**cspE (cold shock-like protein cspE), Salmonella enterica [FQ312003.1_prot_CBW16717.1_617]**

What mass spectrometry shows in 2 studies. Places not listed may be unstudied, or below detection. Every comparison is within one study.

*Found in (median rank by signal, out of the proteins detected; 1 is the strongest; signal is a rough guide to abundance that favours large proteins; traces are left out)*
- cultured cells; no. 190 of 1600 (2 studies, 150 to 220)

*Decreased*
- 1 mM indole vs mock, in Salmonella enterica serovar Typhimurium SL1344 cultures grown in LB 0.3 M NaCl for 4 h: 1.4x (n=4)
- 1 mM 6-methylindole vs mock, in Salmonella enterica serovar Typhimurium SL1344 cultures grown in LB 0.3 M NaCl for 4 h: 1.3x (n=4)
- 1 mM 7-methylindole vs mock, in Salmonella enterica serovar Typhimurium SL1344 cultures grown in LB 0.3 M NaCl for 4 h: 1.4x (n=4)